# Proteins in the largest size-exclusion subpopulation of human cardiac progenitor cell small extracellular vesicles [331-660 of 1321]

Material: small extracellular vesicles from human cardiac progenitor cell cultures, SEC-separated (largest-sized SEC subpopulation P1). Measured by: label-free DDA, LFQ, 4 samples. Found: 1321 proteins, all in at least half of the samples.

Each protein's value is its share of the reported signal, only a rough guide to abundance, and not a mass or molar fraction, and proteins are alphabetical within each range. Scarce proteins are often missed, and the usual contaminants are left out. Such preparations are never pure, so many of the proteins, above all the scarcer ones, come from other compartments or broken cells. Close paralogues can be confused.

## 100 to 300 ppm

| Symbol | Accession | Description | Annotated in |
| --- | --- | --- | --- |
| AARS1 | P49588 | Alanine--tRNA ligase, cytoplasmic | cytoplasm and nucleus |
| ABCA1 | O95477 | Phospholipid-transporting ATPase ABCA1 | cell membrane and endosome |
| ABI3BP | Q7Z7G0 | Target of Nesh-SH3 | secreted |
| ACLY | P53396 | ATP-citrate synthase | cytoplasm and cytosol |
| ACO1 | P21399 | Cytoplasmic aconitate hydratase | cytoplasm and cytosol |
| ACTN1 | P12814 | Alpha-actinin-1 | cytoplasm and cytoskeleton |
| ACTR2 | P61160 | Actin-related protein 2 | cytoplasm and cytoskeleton |
| ACTR3 | P61158 | Actin-related protein 3 | cytoplasm and cytoskeleton |
| ADAMTS12 | P58397 | A disintegrin and metalloproteinase with thrombospondin motifs 12 | secreted and extracellular space |
| ADD1 | P35611 | Alpha-adducin | cytoplasm and cytoskeleton |
| ADK | P55263 | Adenosine kinase | nucleus and cytoplasm |
| AHCY | P23526 | Adenosylhomocysteinase | cytoplasm and melanosome |
| AIDA | Q96BJ3 | Axin interactor, dorsalization-associated protein |  |
| AKR1B1 | P15121 | Aldo-keto reductase family 1 member B1 | cytoplasm |
| ANO6 | Q4KMQ2 | Anoctamin-6 | cell membrane |
| ANXA7 | P20073 | Annexin A7 |  |
| AP2B1 | P63010 | AP-2 complex subunit beta | cell membrane and membrane |
| APP | P05067 | Amyloid-beta precursor protein | cell membrane and membrane |
| APRT | P07741 | Adenine phosphoribosyltransferase | cytoplasm |
| ARF6 | P62330 | ADP-ribosylation factor 6 | cytoplasm and cytosol |
| ARL3 | P36405 | ADP-ribosylation factor-like protein 3 | Golgi and cytoplasm |
| ATP1B1 | P05026 | Sodium/potassium-transporting ATPase subunit beta-1 | cell membrane and apical cell membrane |
| ATP2B1 | P20020 | Plasma membrane calcium-transporting ATPase 1 | cell membrane and basolateral cell membrane |
| BAIAP2 | Q9UQB8 | BAR/IMD domain-containing adapter protein 2 | cytoplasm and membrane |
| BCAM | P50895 | Basal cell adhesion molecule | cell membrane |
| BTN2A1 | Q7KYR7 | Butyrophilin subfamily 2 member A1 | membrane |
| C1R | P00736 | Complement C1r subcomponent | secreted and cell surface |
| CAB39 | Q9Y376 | Calcium-binding protein 39 | cytoplasm |
| CAND1 | Q86VP6 | Cullin-associated NEDD8-dissociated protein 1 | cytoplasm and nucleus |
| CAPN2 | P17655 | Calpain-2 catalytic subunit | cytoplasm and cell membrane |
| CAPNS1 | P04632 | Calpain small subunit 1 | cytoplasm and cell membrane |
| CASK | O14936 | Peripheral plasma membrane protein CASK | nucleus and cytoplasm |
| CBR1 | P16152 | Carbonyl reductase [NADPH] 1 | cytoplasm |
| CCM2 | Q9BSQ5 | Cerebral cavernous malformations 2 protein | cytoplasm |
| CD151 | P48509 | CD151 antigen | cell membrane |
| CD46 | P15529 | Membrane cofactor protein | cytoplasmic vesicle and secretory vesicle |
| CD47 | Q08722 | Leukocyte surface antigen CD47 | cell membrane |
| CD63 | P08962 | CD63 antigen | cell membrane and lysosome |
| CDH13 | P55290 | Cadherin-13 | cell membrane and cytoplasm |
| CEMIP2 | Q9UHN6 | Cell surface hyaluronidase CEMIP2 | cell membrane |
| CFH | P08603 | Complement factor H | secreted |
| CHMP2A | O43633 | Charged multivesicular body protein 2a | late endosome membrane and nucleus |
| CLEC11A | Q9Y240 | C-type lectin domain family 11 member A | cytoplasm and secreted |
| CNRIP1 | Q96F85 | CB1 cannabinoid receptor-interacting protein 1 |  |
| COL3A1 | P02461 | Collagen alpha-1(III) chain | secreted and extracellular space |
| COL4A1 | P02462 | Collagen alpha-1(IV) chain | secreted and extracellular space |
| COL5A1 | P20908 | Collagen alpha-1(V) chain | secreted and extracellular space |
| COTL1 | Q14019 | Coactosin-like protein | cytoplasm and cytoskeleton |
| CPNE1 | Q99829 | Copine-1 | nucleus and cytoplasm |
| CSTB | P04080 | Cystatin-B | cytoplasm and nucleus |
| CTSB | P07858 | Cathepsin B | lysosome and melanosome |
| CYFIP1 | Q7L576 | Cytoplasmic FMR1-interacting protein 1 | cytoplasm and perinuclear region |
| DBI | P07108 | Acyl-CoA-binding protein | endoplasmic reticulum and Golgi |
| DCBLD2 | Q96PD2 | Discoidin, CUB and LCCL domain-containing protein 2 | membrane |
| DNAJA1 | P31689 | DnaJ homolog subfamily A member 1 | membrane and cytoplasm |
| DOCK10 | Q96BY6 | Dedicator of cytokinesis protein 10 | nucleus and cytoplasm |
| DPYSL2 | Q16555 | Dihydropyrimidinase-related protein 2 | cytoplasm and cytosol |
| DSG2 | Q14126 | Desmoglein-2 | cell membrane and cell junction |
| EEF1G | P26641 | Elongation factor 1-gamma |  |
| EFR3A | Q14156 | Protein EFR3 homolog A | cell membrane and cytoplasm |
| EHD3 | Q9NZN3 | EH domain-containing protein 3 | recycling endosome membrane and cell membrane |
| ERBIN | Q96RT1 | Erbin | cell junction and hemidesmosome |
| ESD | P10768 | S-formylglutathione hydrolase | cytoplasm and cytoplasmic vesicle |
| EVI2B | P34910 | Protein EVI2B | membrane |
| F3 | P13726 | Tissue factor | membrane and secreted |
| FAH | P16930 | Fumarylacetoacetase |  |
| FAM171A1 | Q5VUB5 | Protein FAM171A1 | cell membrane |
| FAM234A | Q9H0X4 | Protein FAM234A | membrane |
| FASN | P49327 | Fatty acid synthase | cytoplasm and melanosome |
| FBLN2 | P98095 | Fibulin-2 | secreted and extracellular space |
| FHL2 | Q14192 | Four and a half LIM domains protein 2 | cytoplasm and nucleus |
| FKBP1A | P62942 | Peptidyl-prolyl cis-trans isomerase FKBP1A | cytoplasm and cytosol |
| FLNB | O75369 | Filamin-B | cytoplasm and cell cortex |
| FMNL2 | Q96PY5 | Formin-like protein 2 | cytoplasm |
| FRMD6 | Q96NE9 | FERM domain-containing protein 6 | cytoplasm and cell membrane |
| FSCN1 | Q16658 | Fascin | cytoplasm and cytosol |
| FSTL1 | Q12841 | Follistatin-related protein 1 | secreted |
| GARS1 | P41250 | Glycine--tRNA ligase | cytoplasm and cell projection |
| GART | P22102 | Trifunctional purine biosynthetic protein adenosine-3 |  |
| GIPC1 | O14908 | PDZ domain-containing protein GIPC1 | cytoplasm and membrane |
| GIPC2 | Q8TF65 | PDZ domain-containing protein GIPC2 | cytoplasm |
| GLO1 | Q04760 | Lactoylglutathione lyase |  |
| GOLGA7 | Q7Z5G4 | Golgin subfamily A member 7 | Golgi |
| GPC1 | P35052 | Glypican-1 | cell membrane and endosome |
| GPC6 | Q9Y625 | Glypican-6 | cell membrane and secreted |
| GPRC5A | Q8NFJ5 | Retinoic acid-induced protein 3 | cell membrane and cytoplasmic vesicle membrane |
| GPRC5B | Q9NZH0 | G-protein coupled receptor family C group 5 member B | cell membrane and cytoplasmic vesicle membrane |
| H4C1 | P62805 | Histone H4 | nucleus and chromosome |
| HINT1 | P49773 | Adenosine 5'-monophosphoramidase HINT1 | cytoplasm and nucleus |
| HNRNPK | P61978 | Heterogeneous nuclear ribonucleoprotein K | cytoplasm and nucleus |
| HRAS | P01112 | GTPase HRas | cell membrane and Golgi |
| HSP90B1 | P14625 | Endoplasmin | endoplasmic reticulum and sarcoplasmic reticulum lumen |
| HSPA4 | P34932 | Heat shock 70 kDa protein 4 | cytoplasm |
| HSPB1 | P04792 | Heat shock protein beta-1 | cytoplasm and nucleus |
| HSPH1 | Q92598 | Heat shock protein 105 kDa | cytoplasm |
| HTRA3 | P83110 | Serine protease HTRA3 | secreted |
| IST1 | P53990 | IST1 homolog | cytoplasmic vesicle and cytoplasm |
| ITGA1 | P56199 | Integrin alpha-1 | membrane |
| JAK1 | P23458 | Tyrosine-protein kinase JAK1 | endomembrane system |
| KIRREL1 | Q96J84 | Kin of IRRE-like protein 1 | cell membrane |
| KPNA4 | O00629 | Importin subunit alpha-3 | cytoplasm and nucleus |
| KRIT1 | O00522 | Krev interaction trapped protein 1 | cytoplasm and cytoskeleton |
| LHFPL2 | Q6ZUX7 | LHFPL tetraspan subfamily member 2 protein | membrane |
| LIN7C | Q9NUP9 | Protein lin-7 homolog C | cell membrane and basolateral cell membrane |
| LLGL1 | Q15334 | Lethal(2) giant larvae protein homolog 1 | early endosome membrane and Golgi |
| LOXL2 | Q9Y4K0 | Lysyl oxidase homolog 2 | secreted and extracellular space |
| LUM | P51884 | Lumican | secreted and extracellular space |
| LYN | P07948 | Tyrosine-protein kinase Lyn | cell membrane and nucleus |
| MDH1 | P40925 | Malate dehydrogenase, cytoplasmic | cytoplasm and cytosol |
| MEAK7 | Q6P9B6 | MTOR-associated protein MEAK7 | membrane and cytoplasm |
| MGAT1 | P26572 | Alpha-1,3-mannosyl-glycoprotein 2-beta-N-acetylglucosaminyltransferase | Golgi and cytoplasm |
| MPZL1 | O95297 | Myelin protein zero-like protein 1 | membrane |
| MTHFD1 | P11586 | C-1-tetrahydrofolate synthase, cytoplasmic | cytoplasm |
| MVB12A | Q96EY5 | Multivesicular body subunit 12A | cytoplasm and nucleus |
| MVP | Q14764 | Major vault protein | cytoplasm and nucleus |
| NAP1L1 | P55209 | Nucleosome assembly protein 1-like 1 | nucleus and melanosome |
| NCKAP1 | Q9Y2A7 | Nck-associated protein 1 | cell membrane and cell projection |
| NME1 | P15531 | Nucleoside diphosphate kinase A | cytoplasm and nucleus |
| NPTN | Q9Y639 | Neuroplastin | cell membrane and postsynaptic density |
| OCC1 | Q8TAD7 | Overexpressed in colon carcinoma 1 protein |  |
| P4HB | P07237 | Protein disulfide-isomerase | endoplasmic reticulum and melanosome |
| PACSIN2 | Q9UNF0 | Protein kinase C and casein kinase substrate in neurons protein 2 | cytoplasm and cytoskeleton |
| PAPPA | Q13219 | Pappalysin-1 | secreted |
| PARK7 | Q99497 | Parkinson disease protein 7 | cell membrane and cytoplasm |
| PCBP1 | Q15365 | Poly(rC)-binding protein 1 | nucleus and cytoplasm |
| PCBP2 | Q15366 | Poly(rC)-binding protein 2 | nucleus and cytoplasm |
| PCMT1 | P22061 | Protein-L-isoaspartate(D-aspartate) O-methyltransferase | cytoplasm and cytosol |
| PDCD10 | Q9BUL8 | Programmed cell death protein 10 | cytoplasm and Golgi |
| PHGDH | O43175 | D-3-phosphoglycerate dehydrogenase |  |
| PI4KA | P42356 | Phosphatidylinositol 4-kinase alpha | cytoplasm and cell membrane |
| PLCB3 | Q01970 | 1-phosphatidylinositol 4,5-bisphosphate phosphodiesterase beta-3 | cytoplasm and membrane |
| PLOD3 | O60568 | Multifunctional procollagen lysine hydroxylase and glycosyltransferase LH3 | rough endoplasmic reticulum and endoplasmic reticulum |
| PPA1 | Q15181 | Inorganic pyrophosphatase | cytoplasm |
| PRSS23 | O95084 | Serine protease 23 | secreted |
| PSAT1 | Q9Y617 | Phosphoserine aminotransferase |  |
| PSME2 | Q9UL46 | Proteasome activator complex subunit 2 |  |
| PTPRA | P18433 | Receptor-type tyrosine-protein phosphatase alpha | cell membrane and cell junction |
| PTPRG | P23470 | Receptor-type tyrosine-protein phosphatase gamma | membrane |
| PTPRJ | Q12913 | Receptor-type tyrosine-protein phosphatase eta | cell membrane and cell projection |
| PTPRK | Q15262 | Receptor-type tyrosine-protein phosphatase kappa | cell junction and adherens junction |
| PVR | P15151 | Poliovirus receptor | cell membrane and secreted |
| RAB10 | P61026 | Ras-related protein Rab-10 | cytoplasmic vesicle membrane and Golgi |
| RAB23 | Q9ULC3 | Ras-related protein Rab-23 | cell membrane and cytoplasm |
| RAB2A/RAB2B | P61019 | Ras-related protein Rab-2A | endoplasmic reticulum and melanosome |
| RAB31 | Q13636 | Ras-related protein Rab-31 | Golgi and early endosome |
| RAB8A | P61006 | Ras-related protein Rab-8A | cell membrane and Golgi |
| RAP1A | P62834 | Ras-related protein Rap-1A | cell membrane and cytoplasm |
| RASA3 | Q14644 | Ras GTPase-activating protein 3 | cell membrane |
| RHEB | Q15382 | GTP-binding protein Rheb | endomembrane system and lysosome |
| RNH1 | P13489 | Ribonuclease inhibitor | cytoplasm and nucleus |
| RP2 | O75695 | Protein XRP2 | cell membrane and cell projection |
| RPL15 | P61313 | Large ribosomal subunit protein eL15 | cytoplasm |
| RPL17 | P18621 | Large ribosomal subunit protein uL22 | cytoplasm |
| RPL3 | P39023 | Large ribosomal subunit protein uL3 | nucleus and nucleolus |
| RPL4 | P36578 | Large ribosomal subunit protein uL4 | cytoplasm |
| RPL7 | P18124 | Large ribosomal subunit protein uL30 | cytoplasm |
| RPS16 | P62249 | Small ribosomal subunit protein uS9 | cytoplasm and nucleus |
| RPS2 | P15880 | Small ribosomal subunit protein uS5 | cytoplasm and nucleus |
| RPS3 | P23396 | Small ribosomal subunit protein uS3 | cytoplasm and nucleus |
| RPS3A | P61247 | Small ribosomal subunit protein eS1 | cytoplasm and nucleus |
| RPS4X | P62701 | Small ribosomal subunit protein eS4, X isoform | cytoplasm and nucleus |
| RPS6 | P62753 | Small ribosomal subunit protein eS6 | cytoplasm and nucleus |
| RPS8 | P62241 | Small ribosomal subunit protein eS8 | cytoplasm and membrane |
| RSU1 | Q15404 | Ras suppressor protein 1 |  |
| S100A13 | Q99584 | Protein S100-A13 | cytoplasm and secreted |
| S100A16 | Q96FQ6 | Protein S100-A16 | nucleus and nucleolus |
| SCARB2 | Q14108 | Lysosome membrane protein 2 | lysosome |
| SCRIB | Q14160 | Protein scribble homolog | cell membrane and cell junction |
| SERPINH1 | P50454 | Serpin H1 | endoplasmic reticulum |
| SH3BGRL3 | Q9H299 | SH3 domain-binding glutamic acid-rich-like protein 3 | cytoplasm and cytosol |
| SH3GL1 | Q99961 | Endophilin-A2 | cytoplasm and early endosome membrane |
| SLC4A7 | Q9Y6M7 | Sodium bicarbonate cotransporter 3 | basolateral cell membrane and apical cell membrane |
| SLC7A1 | P30825 | High affinity cationic amino acid transporter 1 | cell membrane |
| SLC7A11 | Q9UPY5 | Cystine/glutamate transporter | cell membrane and cell projection |
| SLC7A2 | P52569 | Cationic amino acid transporter 2 | cell membrane |
| SLC7A5 | Q01650 | Large neutral amino acids transporter small subunit 1 | apical cell membrane and cell membrane |
| SND1 | Q7KZF4 | Staphylococcal nuclease domain-containing protein 1 | cytoplasm and nucleus |
| SRGN | P10124 | Serglycin | cytoplasmic granule and cytolytic granule |
| SRI | P30626 | Sorcin | cytoplasm and sarcoplasmic reticulum membrane |
| SRPX2 | O60687 | Sushi repeat-containing protein SRPX2 | secreted and cytoplasm |
| STK24 | Q9Y6E0 | Serine/threonine-protein kinase 24 | cytoplasm and nucleus |
| STX4 | Q12846 | Syntaxin-4 | cell membrane and cell projection |
| STXBP2 | Q15833 | Syntaxin-binding protein 2 |  |
| TAOK1 | Q7L7X3 | Serine/threonine-protein kinase TAO1 | cytoplasm |
| TENM3 | Q9P273 | Teneurin-3 | cell membrane and cell projection |
| TGFB2 | P61812 | Transforming growth factor beta-2 proprotein | secreted and extracellular space |
| TIMP1 | P01033 | Metalloproteinase inhibitor 1 | secreted |
| TIMP2 | P16035 | Metalloproteinase inhibitor 2 | secreted |
| TNPO1 | Q92973 | Transportin-1 | cytoplasm and nucleus |
| TNS1 | Q9HBL0 | Tensin-1 | cell surface and cell junction |
| TOLLIP | Q9H0E2 | Toll-interacting protein | cytoplasm and endosome |
| TPM4 | P67936 | Tropomyosin alpha-4 chain | cytoplasm and cytoskeleton |
| TSPAN6 | O43657 | Tetraspanin-6 | membrane |
| TUBB6 | Q9BUF5 | Tubulin beta-6 chain | cytoplasm and cytoskeleton |
| UAP1 | Q16222 | UDP-N-acetylhexosamine pyrophosphorylase | cytoplasm and cytosol |
| UCHL1 | P09936 | Ubiquitin carboxyl-terminal hydrolase isozyme L1 | cytoplasm and endoplasmic reticulum |
| VAMP5 | O95183 | Vesicle-associated membrane protein 5 | cell membrane and endomembrane system |
| VCP | P55072 | Transitional endoplasmic reticulum ATPase | cytoplasm and cytosol |
| VPS28 | Q9UK41 | Vacuolar protein sorting-associated protein 28 homolog | cell membrane and late endosome membrane |
| VPS37B | Q9H9H4 | Vacuolar protein sorting-associated protein 37B | late endosome membrane |
| WASF2 | Q9Y6W5 | Actin-binding protein WASF2 | cytoplasm and cytoskeleton |
| XPO1 | O14980 | Exportin-1 | cytoplasm and nucleus |

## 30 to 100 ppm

| Gene | Accession | Name | Annotated in |
| --- | --- | --- | --- |
| ABCC1 | P33527 | Multidrug resistance-associated protein 1 | cell membrane and basolateral cell membrane |
| ABI1 | Q8IZP0 | Abl interactor 1 | cytoplasm and nucleus |
| ACTR1A | P61163 | Alpha-centractin | cytoplasm and cytoskeleton |
| ADD3 | Q9UEY8 | Gamma-adducin | cytoplasm and cytoskeleton |
| ADH5 | P11766 | Alcohol dehydrogenase class-3 | cytoplasm |
| AP2A1 | O95782 | AP-2 complex subunit alpha-1 | cell membrane and membrane |
| ARL8B/ARL8A | Q9NVJ2 | ADP-ribosylation factor-like protein 8B | late endosome membrane and lysosome |
| ARPC4 | P59998 | Actin-related protein 2/3 complex subunit 4 | cytoplasm and cytoskeleton |
| ATP2C1 | P98194 | Calcium-transporting ATPase type 2C member 1 | Golgi |
| BANF1 | O75531 | Barrier-to-autointegration factor | nucleus and chromosome |
| BROX | Q5VW32 | BRO1 domain-containing protein BROX | nucleus |
| BST1 | Q10588 | ADP-ribosyl cyclase/cyclic ADP-ribose hydrolase 2 | cell membrane |
| CACYBP | Q9HB71 | Calcyclin-binding protein | nucleus and cytoplasm |
| CAPN5 | O15484 | Calpain-5 |  |
| CAPZA2 | P47755 | F-actin-capping protein subunit alpha-2 |  |
| CCDC80 | Q76M96 | Coiled-coil domain-containing protein 80 | secreted and extracellular space |
| CD276 | Q5ZPR3 | CD276 antigen | membrane |
| CD99 | P14209 | CD99 antigen | membrane |
| CDH5 | P33151 | Cadherin-5 | cell junction and adherens junction |
| CHMP4B | Q9H444 | Charged multivesicular body protein 4b | cytoplasm and cytosol |
| CHMP5 | Q9NZZ3 | Charged multivesicular body protein 5 | cytoplasm and cytosol |
| CHP1 | Q99653 | Calcineurin B homologous protein 1 | nucleus and cytoplasm |
| CLMP | Q9H6B4 | CXADR-like membrane protein | cell junction and tight junction |
| CLSTN1 | O94985 | Calsyntenin-1 | postsynaptic cell membrane and endoplasmic reticulum |
| CLU | P10909 | Clusterin | secreted and cytoplasm |
| CMPK1 | P30085 | UMP-CMP kinase | nucleus and cytoplasm |
| COPB1 | P53618 | Coatomer subunit beta | cytoplasm and Golgi |
| COPG1 | Q9Y678 | Coatomer subunit gamma-1 | cytoplasm and Golgi |
| CORO1C | Q9ULV4 | Coronin-1C | cell membrane and cell projection |
| CSRP1 | P21291 | Cysteine and glycine-rich protein 1 | nucleus |
| CYRIB | Q9NUQ9 | CYFIP-related Rac1 interactor B | membrane and mitochondrion |
| DNAJA2 | O60884 | DnaJ homolog subfamily A member 2 | membrane |
| DNM1L | O00429 | Dynamin-1-like protein | cytoplasm and cytosol |
| DOCK9 | Q9BZ29 | Dedicator of cytokinesis protein 9 | endomembrane system |
| EIF1 | P41567 | Eukaryotic translation initiation factor 1 | cytoplasm |
| EIF2S3/EIF2S3B | P41091 | Eukaryotic translation initiation factor 2 subunit 3 | cytoplasm and cytosol |
| EPB41L5 | Q9HCM4 | Band 4.1-like protein 5 | cytoplasm and cell junction |
| EPHB4 | P54760 | Ephrin type-B receptor 4 | cell membrane |
| FABP5 | Q01469 | Fatty acid-binding protein 5 | cytoplasm and nucleus |
| FBLN1 | P23142 | Fibulin-1 | secreted and extracellular space |
| FLOT2 | Q14254 | Flotillin-2 | cell membrane and membrane |
| GAS6 | Q14393 | Growth arrest-specific protein 6 | secreted |
| GLRX3 | O76003 | Glutaredoxin-3 | cytoplasm and cytosol |
| GNG10 | P50151 | Guanine nucleotide-binding protein G(I)/G(S)/G(O) subunit gamma-10 | cell membrane |
| GSTO1 | P78417 | Glutathione S-transferase omega-1 | cytoplasm and cytosol |
| HYCC1 | Q9BYI3 | Hyccin | cytoplasm and cytosol |
| IL6ST | P40189 | Interleukin-6 receptor subunit beta | cell membrane and secreted |
| KIF5B | P33176 | Kinesin-1 heavy chain | cytoplasm and cytoskeleton |
| KRT18 | P05783 | Keratin, type I cytoskeletal 18 | nucleus and cytoplasm |
| LAMA5 | O15230 | Laminin subunit alpha-5 | secreted and extracellular space |
| LRRC57 | Q8N9N7 | Leucine-rich repeat-containing protein 57 | membrane |
| LYPLA1 | O75608 | Acyl-protein thioesterase 1 | cytoplasm and cell membrane |
| MGAT5 | Q09328 | Alpha-1,6-mannosylglycoprotein 6-beta-N-acetylglucosaminyltransferase A | Golgi and secreted |
| MPP1 | Q00013 | 55 kDa erythrocyte membrane protein | cell membrane and cell projection |
| MRGPRF | Q96AM1 | Mas-related G-protein coupled receptor member F | cell membrane |
| MT2A/MT1M/MT1X/… | P02795 | Metallothionein-2 |  |
| MYO1B | O43795 | Unconventional myosin-Ib |  |
| NAPG | Q99747 | Gamma-soluble NSF attachment protein | membrane and Golgi |
| NARS1 | O43776 | Asparagine--tRNA ligase, cytoplasmic | cytoplasm |
| NEDD8 | Q15843 | Ubiquitin-like protein NEDD8 | nucleus |
| NIBAN1 | Q9BZQ8 | Protein Niban 1 | cytoplasm and membrane |
| NPM1 | P06748 | Nucleophosmin | nucleus and nucleolus |
| OLA1 | Q9NTK5 | Obg-like ATPase 1 | cytoplasm and nucleus |
| OLFML3 | Q9NRN5 | Olfactomedin-like protein 3 | secreted |
| OSTF1 | Q92882 | Osteoclast-stimulating factor 1 | cytoplasm |
| OTUB1 | Q96FW1 | Ubiquitin thioesterase OTUB1 | cytoplasm |
| PABPC1 | P11940 | Polyadenylate-binding protein 1 | cytoplasm and stress granule |
| PACSIN3 | Q9UKS6 | Protein kinase C and casein kinase substrate in neurons protein 3 | cytoplasm and cell membrane |
| PALS2 | Q9NZW5 | Protein PALS2 | membrane |
| PAPSS2 | O95340 | Bifunctional 3'-phosphoadenosine 5'-phosphosulfate synthase 2 |  |
| PARVA | Q9NVD7 | Alpha-parvin | cell junction and focal adhesion |
| PCNA | P12004 | Proliferating cell nuclear antigen | nucleus |
| PEBP1 | P30086 | Phosphatidylethanolamine-binding protein 1 | cytoplasm |
| PLAU | P00749 | Urokinase-type plasminogen activator | secreted |
| PLEKHO2 | Q8TD55 | Pleckstrin homology domain-containing family O member 2 |  |
| PLXNA2 | O75051 | Plexin-A2 | cell membrane |
| PNP | P00491 | Purine nucleoside phosphorylase | cytoplasm |
| PODN | Q7Z5L7 | Podocan | secreted and extracellular space |
| PPP2CA/PPP2CB | P67775 | Serine/threonine-protein phosphatase 2A catalytic subunit alpha isoform | cytoplasm and nucleus |
| PRDX2 | P32119 | Peroxiredoxin-2 | cytoplasm |
| PSMA7 | O14818 | Proteasome subunit alpha type-7 | cytoplasm and nucleus |
| PSME1 | Q06323 | Proteasome activator complex subunit 1 |  |
| PTTG1IP | P53801 | Pituitary tumor-transforming gene 1 protein-interacting protein | membrane and cytoplasm |
| PYGB | P11216 | Glycogen phosphorylase, brain form |  |
| RAB18 | Q9NP72 | Ras-related protein Rab-18 | endoplasmic reticulum and Golgi |
| RAB5A | P20339 | Ras-related protein Rab-5A | cell membrane and early endosome membrane |
| RAB5B | P61020 | Ras-related protein Rab-5B | cell membrane and early endosome membrane |
| RAB8B | Q92930 | Ras-related protein Rab-8B | cell membrane and cytoplasmic vesicle |
| RALB | P11234 | Ras-related protein Ral-B | cell membrane and midbody |
| RANGAP1 | P46060 | Ran GTPase-activating protein 1 | cytoplasm and nucleus |
| RAP2A | P10114 | Ras-related protein Rap-2a | midbody and cell projection |
| RARS1 | P54136 | Arginine--tRNA ligase, cytoplasmic | cytoplasm and cytosol |
| RECK | O95980 | Reversion-inducing cysteine-rich protein with Kazal motifs | cell membrane |
| RPL10 | P27635 | Large ribosomal subunit protein uL16 | cytoplasm |
| RPL10A | P62906 | Large ribosomal subunit protein uL1 | cytoplasm |
| RPL6 | Q02878 | Large ribosomal subunit protein eL6 | cytoplasm and cytosol |
| RPL7A | P62424 | Large ribosomal subunit protein eL8 | cytoplasm |
| RPLP1 | P05386 | Large ribosomal subunit protein P1 |  |
| RPS18 | P62269 | Small ribosomal subunit protein uS13 | cytoplasm |
| RPS26/RPS26P11 | P62854 | Small ribosomal subunit protein eS26 | cytoplasm and cytosol |
| RPS5 | P46782 | Small ribosomal subunit protein uS7 | cytoplasm and nucleus |
| SCARB1 | Q8WTV0 | Scavenger receptor class B member 1 | cell membrane and membrane |
| SEPTIN2 | Q15019 | Septin-2 | cytoplasm and cytoskeleton |
| SLC1A4 | P43007 | Neutral amino acid transporter A | membrane and melanosome |
| SLC39A6 | Q13433 | Zinc transporter ZIP6 | cell membrane and cell projection |
| SLC5A3 | P53794 | Sodium/myo-inositol cotransporter | apical cell membrane and basolateral cell membrane |
| SMS | P52788 | Spermine synthase |  |
| SOD1 | P00441 | Superoxide dismutase [Cu-Zn] | cytoplasm and nucleus |
| SPTAN1 | Q13813 | Spectrin alpha chain, non-erythrocytic 1 | cytoplasm and cytoskeleton |
| SRM | P19623 | Spermidine synthase |  |
| STIP1 | P31948 | Stress-induced-phosphoprotein 1 | cytoplasm and nucleus |
| STRAP | Q9Y3F4 | Serine-threonine kinase receptor-associated protein | cytoplasm and nucleus |
| TFPI | P10646 | Tissue factor pathway inhibitor | secreted and microsome membrane |
| TGFBR2 | P37173 | TGF-beta receptor type-2 | cell membrane and membrane raft |
| TNFRSF10B | O14763 | Tumor necrosis factor receptor superfamily member 10B | membrane |
| TOM1 | O60784 | Target of Myb1 membrane trafficking protein | cytoplasm and endosome membrane |
| TPST1 | O60507 | Protein-tyrosine sulfotransferase 1 | Golgi |
| TTC7B | Q86TV6 | Tetratricopeptide repeat protein 7B | cytoplasm and cytosol |
| TUBB3 | Q13509 | Tubulin beta-3 chain | cytoplasm and cytoskeleton |
| TXNRD1 | Q16881 | Thioredoxin reductase 1, cytoplasmic | cytoplasm and nucleus |
| UBE2N/UBE2NL | P61088 | Ubiquitin-conjugating enzyme E2 N | nucleus and cytoplasm |
| UBE2V1 | Q13404 | Ubiquitin-conjugating enzyme E2 variant 1 | nucleus |
| UGDH | O60701 | UDP-glucose 6-dehydrogenase |  |
| USP5 | P45974 | Ubiquitin carboxyl-terminal hydrolase 5 | cytoplasm and stress granule |
| VAMP3 | Q15836 | Vesicle-associated membrane protein 3 | early endosome membrane and recycling endosome membrane |
| VASP | P50552 | Vasodilator-stimulated phosphoprotein | cytoplasm and cytoskeleton |
| VPS4B | O75351 | Vacuolar protein sorting-associated protein 4B | late endosome membrane |
| WARS1 | P23381 | Tryptophan--tRNA ligase, cytoplasmic | cytoplasm |